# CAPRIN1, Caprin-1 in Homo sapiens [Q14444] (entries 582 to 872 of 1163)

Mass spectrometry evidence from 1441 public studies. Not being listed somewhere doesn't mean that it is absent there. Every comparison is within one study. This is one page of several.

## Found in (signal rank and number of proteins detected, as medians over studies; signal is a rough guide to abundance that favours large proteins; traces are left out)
D283 Med cells | #1700 of 9600 (1 study)
cardiac fibroblasts | #970 of 3200 (2 studies, 700 to 1200)
HCCLM3 cells | #1300 of 5800 (1 study)
SU-DIPGXIII cells | #880 of 2600 (1 study)
microglia | #1500 of 7200 (1 study)
CFPAC-1 cells | #810 of 2200 (2 studies, 660 to 950)
LGG275 astrocytoma cells | #1300 of 5300 (1 study)
induced hepatocytes | #1300 of 5900 (1 study)
monocyte-derived mature dendritic cells (Homo sapiens with Human alphaherpesvirus 1) | #1100 of 3900 (1 study)
retinal pigment epithelium | #1500 of 7100 (1 study)
jejunal mucosa | #1400 of 6400 (1 study)
granulosa cells | #1100 of 4000 (4 studies, 820 to 1300)
nasal epithelium ALI culture | #1100 of 4300 (1 study)
iPSC-derived retinal pigment epithelium | #1500 of 7600 (1 study)
low-density neutrophils | #1000 of 3200 (1 study)
head and neck squamous cell carcinoma tumor | #1700 of 9200 (1 study)
organotypic epidermis | #1500 of 6700 (1 study)
nasal epithelium ALI culture (Homo sapiens with Severe acute respiratory syndrome coronavirus 2) | #1200 of 4300 (1 study)
esophagus | #940 of 2800 (6 studies, 470 to 2000)
mature monocyte-derived dendritic cells | #1100 of 3800 (1 study)
iPSC-derived endothelial cells | #1500 of 6700 (1 study)
BT12 cells | #870 of 2400 (1 study)
prostate | #1200 of 4700 (2 studies, 1000 to 1400)
Huh7 cells (Homo sapiens with Zika virus) | #760 of 1800 (1 study)
ascending colon | #860 of 2300 (1 study)
alveolar type 2 epithelial cells | #920 of 2600 (1 study)
colorectal cancer organoids | #1200 of 4600 (4 studies, 780 to 1600)
KURAMOCHI cells | #1300 of 5100 (1 study)
menstrual blood-derived mesenchymal stem cells | #650 of 1300 (1 study)
iPSC-derived microglia | #1500 of 6500 (3 studies, 1100 to 1800)
air-liquid interface bronchial epithelial cultures (Homo sapiens with Rhinovirus C) | #800 of 1900 (1 study)
PNT1A cells | #1300 of 5300 (1 study)
NCM460 cells | #670 of 1300 (1 study)
myoblasts | #950 of 2700 (2 studies, 750 to 1100)
mature monocyte-derived dendritic cells (Homo sapiens with human herpesvirus 1) | #1100 of 3800 (1 study)
colorectal tumor | #1200 of 4000 (5 studies, 640 to 1200)
premotor cortex | #1100 of 3700 (1 study)
oral squamous cell carcinoma | #1300 of 4600 (1 study)
LX-2 cells | #1600 of 7300 (2 studies, 1200 to 2000)
RT-112 cells | #950 of 2600 (2 studies, 900 to 1000)
urothelial tumoroids | #1200 of 3800 (1 study)
pancreatic tumor | #1400 of 5100 (4 studies, 820 to 1600)
tumor interstitial fluid | #900 of 2200 (1 study)
NUGC-4 cells | #920 of 2300 (1 study)
HCC1937 cells | #1200 of 4100 (1 study)
placental villi (Homo sapiens with Zika virus) | #1100 of 3200 (1 study)
C1R cells | #900 of 2200 (1 study)
bone marrow leukemic blasts | #880 of 2200 (1 study)
jejunal enterocytes | #1500 of 6200 (1 study)
skeletal muscle organoids | #580 of 920 (1 study)
OSU-CLL cells | #560 of 840 (1 study)
testicular peritubular cells | #970 of 2600 (2 studies, 610 to 1300)
cardiac organoids | #1400 of 5200 (2 studies, 1300 to 1600)
honeycomb cyst airway | #1200 of 3500 (1 study)
liver metastasis | #1600 of 7000 (1 study)
epidermis | #930 of 2200 (2 studies, 710 to 1100)
glioblastoma tumor | #1100 of 3100 (1 study)
HCA2 fibroblasts | #870 of 2000 (1 study)
PSN1 cells | #1900 of 8900 (1 study)
UMRC-2 cells | #970 of 2400 (1 study)
myospheres | #980 of 2500 (1 study)
skeletal muscle myotubes | #1200 of 3400 (2 studies, 910 to 1400)
mature monocyte-derived dendritic cells (Homo sapiens with human herpesvirus 2) | #1200 of 3800 (1 study)
stratum corneum | #1200 of 3500 (1 study)
MEG-01 cells | #1700 of 7300 (2 studies, 1500 to 1900)
colon | #1300 of 4300 (6 studies, 1100 to 1600)
pancreatic ductal adenocarcinoma cells | #760 of 1400 (1 study)
bone marrow stromal cells | #1100 of 2800 (2 studies, 1000 to 1100)
SNU-475 cells | #640 of 1000 (1 study)
monocyte-derived mature dendritic cells | #1300 of 3900 (1 study)
CD4+CCR6+ T cells | #1400 of 5000 (1 study)
MKL-1 cells (Homo sapiens with Merkel cell polyomavirus) | #1300 of 3900 (1 study)
breast | #1700 of 6600 (2 studies, 970 to 2300)
differentiated SH-SY5Y cells | #750 of 1300 (1 study)
pheochromocytoma cells | #1300 of 3600 (1 study)
Huh7 cells (Homo sapiens with Dengue virus) | #890 of 1800 (1 study)
intestinal organoid monolayers (Homo sapiens with microbial community) | #1700 of 6300 (1 study)
monocyte-derived mature dendritic cells (Homo sapiens with Human alphaherpesvirus 2) | #1300 of 3900 (1 study)
circulating osteoprogenitor cells | #1100 of 2900 (1 study)
SW1710 cells | #1100 of 2500 (1 study)
CaOV3 cells | #1500 of 5000 (1 study)
peripheral blood mononuclear cells | #1600 of 6100 (4 studies, 1500 to 1800)
tonsil | #1500 of 5000 (1 study)
skeletal muscle fibers | #980 of 2100 (2 studies, 760 to 1200)
stem cell-derived cardiomyocyte aggregates | #1300 of 4000 (1 study)
UPMM2 cells | #1200 of 3000 (1 study)
umbilical cord blood | #1000 of 2200 (1 study)
monocyte-derived macrophages | #1300 of 3900 (10 studies, middle half 1100 to 1600)
NCI-H23 cells | #1600 of 5400 (2 studies, 910 to 2300)
fibroblastic foci | #1100 of 2700 (1 study)
vertebra | #1700 of 5700 (1 study)
kidney cortex | #1500 of 4600 (2 studies, 1400 to 1700)
primary hepatocytes | #1600 of 5400 (2 studies, 1600 to 1700)
melanoma tumor | #1200 of 2700 (1 study)
monocytes | #1200 of 3000 (3 studies, 800 to 1400)
pancreatic ductal adenocarcinoma xenograft (Homo sapiens with Mus musculus) | #1200 of 2800 (1 study)
thyroid gland | #1400 of 4100 (2 studies, 1100 to 1800)
cerebral cortex | #1700 of 5500 (4 studies, 1400 to 3400)
pancreatic tumor stroma | #1000 of 1900 (1 study)
small airway | #1200 of 2600 (1 study)
tumor-associated macrophages | #1600 of 4700 (2 studies, 1300 to 1800)
PEO1 cells | #1800 of 6300 (1 study)
cultured adipocytes | #1800 of 6000 (1 study)
spleen | #1300 of 3200 (1 study)
Purkinje cells | #1300 of 3400 (1 study)
thoracic aorta | #1900 of 6800 (1 study)
proximal tubular epithelial cells | #1800 of 6400 (1 study)
exocrine pancreas | #1800 of 5800 (2 studies, 1600 to 1900)
kidney tubules | #1600 of 5000 (1 study)
low-grade serous ovarian cancer cells | #1400 of 3400 (1 study)
adipose tissue mast cells | #1300 of 3000 (1 study)
high-grade glioma | #1400 of 3500 (2 studies, 1200 to 1500)
ovarian carcinoma | #1600 of 4400 (1 study)
motor cortex | #1300 of 3000 (1 study)
BPH1 cells | #940 of 1600 (1 study)
white matter | #1700 of 5200 (2 studies, 1100 to 2300)
2-cell embryo | #1900 of 6100 (1 study)
UPMD2 cells | #1300 of 3200 (1 study)
C3A cells | #1400 of 3400 (1 study)
monocyte-derived dendritic cells | #1100 of 2100 (1 study)
right atrium | #1700 of 5200 (2 studies, 1500 to 1900)
colon mucosa | #1500 of 3700 (4 studies, 1200 to 1900)
middle temporal gyrus | #1400 of 3200 (1 study)
CD8+ T cells | #1200 of 2600 (3 studies, 680 to 1400)
sensorimotor cortex | #1400 of 3200 (1 study)
brain | #1700 of 4700 (5 studies, 1400 to 2000)
placental villi | #1400 of 3200 (1 study)
blastocyst | #1900 of 5800 (1 study)
esophageal epithelium | #1200 of 2500 (1 study)
iPSC-derived neural stem cells | #950 of 1500 (1 study)
lymph node perfusate | #950 of 1500 (1 study)
temporal cortex | #1700 of 4800 (2 studies, 1600 to 1800)
ReN-derived astrocytes | #1200 of 2300 (1 study)
epithelium overlying fibroblastic foci | #1300 of 2500 (1 study)
epidermal keratinocytes | #1400 of 2900 (3 studies, 680 to 1700)
urinary bladder | #1700 of 4600 (1 study)
iPSC-derived neural stem cells (Homo sapiens with Dengue virus) | #970 of 1500 (1 study)
naive T cells | #1800 of 5400 (1 study)
skin | #1500 of 3400 (9 studies, middle half 1100 to 1800)
MCF7-TR cells | #1400 of 3100 (1 study)
brown adipocytes | #1400 of 3100 (1 study)
limbal epithelial stem cells | #1600 of 4100 (1 study)
hepatocytes | #1600 of 4100 (7 studies, 1100 to 2300)
iPSC-derived macrophages | #1700 of 4500 (4 studies, 1000 to 2800)
paraganglioma | #1500 of 3500 (1 study)
oral squamous cell carcinoma tissue | #1100 of 1700 (1 study)
ileum | #1600 of 3500 (1 study)
left ventricle | #1900 of 5000 (5 studies, 1800 to 2900)
memory T cells | #2000 of 5500 (1 study)
heart | #1600 of 3500 (2 studies, 1400 to 1700)
NCI-H292 cells | #1200 of 2000 (1 study)
B cells | #1900 of 4900 (2 studies, 1300 to 2400)
kidney tubulointerstitium | #2200 of 6800 (1 study)
skin mast cells | #1400 of 2900 (1 study)
HepaRG cells | #1300 of 2200 (3 studies, 1300 to 1400)
hippocampus | #1800 of 4200 (3 studies, 1100 to 2900)
liver | #1900 of 4800 (18 studies, middle half 1600 to 2300)
pelvis | #2000 of 5400 (1 study)
left atrium | #2000 of 5300 (1 study)
hepatocyte spheroids | #1500 of 3200 (3 studies, 1500 to 1600)
olfactory bulb | #1400 of 2700 (1 study)
colorectal adenoma | #2000 of 5200 (2 studies, 1700 to 2300)
carotid artery | #1300 of 2200 (1 study)
infrarenal aorta | #1400 of 2300 (1 study)
pancreas | #1700 of 3600 (6 studies, 920 to 3000)
frontal cortex | #1800 of 4100 (3 studies, 1700 to 2500)
HFF cells infected with parasites (Toxoplasma gondii with Homo sapiens) | #1800 of 4000 (1 study)
SGBS preadipocytes | #1500 of 2600 (1 study)
colon submucosa/wall | #1600 of 3000 (1 study)
conventional CD4+ T cells | #1600 of 3000 (1 study)
cardiac microtissue | #1700 of 3300 (1 study)
exocrine pancreas parenchyma | #1500 of 2500 (1 study)
adipocytes | #1800 of 3700 (2 studies, 1700 to 1900)
heart left ventricle | #2200 of 5500 (3 studies, 1900 to 2500)
adrenal gland | #2300 of 6300 (3 studies, 1800 to 2500)
regulatory T cells | #1600 of 3100 (1 study)
rectal cancer | #1900 of 4000 (1 study)
LNCaP-abl cells | #1300 of 1900 (1 study)
appendix | #1400 of 2000 (1 study)
entorhinal cortex | #2100 of 4800 (1 study)
CD3+ T cells | #1700 of 3100 (1 study)
chronic lymphocytic leukemia cells | #1900 of 3800 (3 studies, 1300 to 1900)
CD8+ T cell clones | #1600 of 2800 (1 study)
1411H cells | #1400 of 2100 (1 study)
skull | #2200 of 5100 (1 study)
mitral valve | #1700 of 3000 (1 study)
VM-Cub-1 cells | #1500 of 2400 (1 study)
placenta barrier model | #2600 of 7000 (1 study)
kidney | #1800 of 3200 (7 studies, 490 to 2600)
right atrial appendage | #2000 of 3900 (1 study)
AML blasts | #2400 of 5800 (2 studies, 1200 to 3600)
CHLA-266 cells | #1700 of 2700 (1 study)
pancreatic stroma | #2300 of 5300 (1 study)
subcutaneous adipose tissue | #2200 of 4800 (2 studies, 1800 to 2600)
gingival crevicular fluid (Homo sapiens with microbial community) | #1600 of 2500 (1 study)
synovial membrane | #2700 of 7000 (1 study)
tear fluid | #1900 of 3200 (2 studies, 1600 to 2200)
soleus muscle | #2000 of 3600 (1 study)
uterine fluid | #1600 of 2400 (1 study)
prostate tumor orthograft (Homo sapiens with Mus musculus) | #1800 of 3000 (1 study)
aortic valve | #2100 of 3800 (1 study)
interventricular septum | #2500 of 5400 (1 study)
nasal mucosa | #2100 of 4000 (1 study)
myocardium | #1800 of 2800 (1 study)
sonicate fluid | #1800 of 2700 (1 study)
anus | #1700 of 2600 (1 study)
skeletal muscle | #1900 of 3100 (6 studies, 1100 to 3100)
intracellular in epithelial cells (Pseudomonas aeruginosa with Homo sapiens) | #2300 of 4200 (1 study)
muscle-tendon tissue | #1900 of 3000 (1 study)
cerebellum | #2200 of 3800 (3 studies, 1800 to 2300)
neutrophils | #1900 of 2900 (3 studies, 1400 to 2800)
bile duct | #2500 of 4600 (1 study)
carotid atherosclerotic plaque | #2500 of 4400 (1 study)
perirhinal cortex | #2600 of 4900 (1 study)
femoral artery | #2300 of 3600 (1 study)
bronchoalveolar lavage fluid | #2600 of 4600 (1 study)
blood neutrophils | #2500 of 4100 (5 studies, 1300 to 3100)
intermediate monocytes | #2500 of 4100 (1 study)
macrophages | #2400 of 3900 (1 study)
substantia nigra | #2800 of 5000 (2 studies, 2400 to 3100)
sperm | #3200 of 6800 (2 studies, 1800 to 4700)
CA1 region of hippocampus | #2900 of 5300 (1 study)
pelvis bone marrow | #3100 of 5500 (1 study)
germinal vesicle oocytes | #3600 of 6000 (1 study)
vertebra bone marrow | #3500 of 5400 (1 study)

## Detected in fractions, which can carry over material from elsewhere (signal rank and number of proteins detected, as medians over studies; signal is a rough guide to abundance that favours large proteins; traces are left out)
HEK293 cells, exported nanoparticle-condensate complexes | #72 of 2500 (1 study)
HEK293 cells, nucleoplasm | #130 of 4000 (1 study)
fibroblasts, organelles (Homo sapiens with Murine respirovirus) | #170 of 6700 (1 study)
fibroblasts, organelles | #200 of 6700 (1 study)
BEAS-2B cells, nucleus | #180 of 3600 (1 study)
HEK293F cells, sucrose cushion pellet | #130 of 2000 (1 study)
endothelial cell-pericyte junctions, cell-cell junctions | #76 of 630 (1 study)
prefrontal cortex, extracellular vesicles | #98 of 820 (1 study)
BLaER1 cells, chromatin | #240 of 4800 (1 study)
Huh7 cells, polysomes (Homo sapiens with Zika virus) | #110 of 960 (1 study)
Huh7 cells, polysomes (Homo sapiens with Poliovirus) | #120 of 990 (1 study)
HCT116 cells, membranes | #230 of 3800 (1 study)
Huh7 cells, polysomes | #130 of 990 (1 study)
U2OS cells, microtubule-enriched residue | #240 of 2800 (1 study)
Huh7 cells, polysomes (Homo sapiens with Dengue virus) | #130 of 880 (1 study)
T-47D cells, extracellular vesicles | #120 of 690 (1 study)
KU812 cells, RNA-binding proteome | #180 of 1400 (1 study)
mammary epithelial cells, ribosomes | #140 of 880 (1 study)
LS1034 cells, culture medium | #380 of 5700 (1 study)
BEAS-2B cells, cytoplasm | #320 of 3800 (1 study)
HEK293F cells, cytoplasm | #410 of 5700 (1 study)
K562 cells, NP-40-soluble fraction | #410 of 5400 (1 study)
A549 cells, nucleus | #220 of 1500 (1 study)
HEK293 cells, Sarkosyl-soluble fraction | #330 of 3300 (1 study)
MIA PaCa-2 cells, culture medium | #290 of 2500 (3 studies, 240 to 590)
iPSC-derived motor neurons, synaptosomes | #340 of 3300 (1 study)
pancreatic cancer cell lines, culture medium | #390 of 4100 (1 study)
AC16 cells, extracellular vesicles | #280 of 2000 (1 study)
BxPC-3 cells, culture medium | #320 of 2600 (1 study)
MDA-MB-231 cells, mitochondria | #290 of 2100 (1 study)
colorectal cancer cell lines, culture medium | #420 of 4100 (1 study)
MDA-MB-231 cells, nucleus | #450 of 4600 (1 study)
K562 cells, lysosomes | #410 of 3700 (1 study)
KG-1a cells, SMA-resistant membranes | #340 of 2700 (1 study)
HEK293F cells, microsomes | #400 of 3500 (1 study)
umbilical vein endothelial cells, mitochondria (Homo sapiens with Acinetobacter baumannii) | #340 of 2600 (1 study)
PANC-1 cells, culture medium | #380 of 2800 (1 study)
MCF-12F cells, mitochondria | #330 of 2100 (1 study)
HL-60 cells, nucleus | #260 of 1300 (1 study)
DOK cells, migrasomes | #350 of 2300 (1 study)
HCT116 cells, cytoplasm | #400 of 3000 (2 studies, 260 to 540)
HEK293F cells, cytosol | #400 of 2900 (1 study)
HepG2 cells, mitochondria | #300 of 1700 (1 study)
HNSCC cell lines, culture medium | #420 of 3000 (1 study)
rhabdomyosarcoma cells, membranes | #510 of 4500 (1 study)
OE21 cells, culture medium | #270 of 1200 (1 study)
C-33 A cells, cytoplasm | #370 of 2300 (1 study)
IMR-90 cells, soluble fraction | #650 of 7100 (1 study)
WI-26 fibroblasts, culture medium | #350 of 2000 (1 study)
Man-13 embryonic stem cells, culture medium | #380 of 2300 (1 study)
caudate nucleus, extracellular vesicles | #230 of 840 (1 study)
fetal cortex cerebroids, cellular CHAPS-soluble fraction | #420 of 2700 (1 study)
HCC4006 cells, culture medium | #240 of 850 (1 study)
umbilical vein endothelial cells, mitochondria | #440 of 2900 (1 study)
RPE1 cells, DNA-protein cross-links | #390 of 2200 (1 study)
Huh7 cells, culture medium | #320 of 1400 (1 study)
fibroblasts, nucleus | #680 of 6600 (1 study)
brain microvascular endothelial cells, culture medium | #350 of 1700 (1 study)
Jurkat cells, nucleus | #380 of 1900 (1 study)
U2OS cells, nucleus | #340 of 1600 (1 study)
virions (Zaire ebolavirus with Homo sapiens) | #500 of 3300 (1 study)
HCT116 cells, nucleus | #470 of 2900 (2 studies, 420 to 520)
lung cancer cell lines, culture medium | #580 of 4100 (1 study)
3D bone model, culture medium | #430 of 2300 (1 study)
fibroblasts, nucleus (Homo sapiens with Murine respirovirus) | #740 of 6600 (1 study)
glioblastoma cells, culture medium | #450 of 2400 (1 study)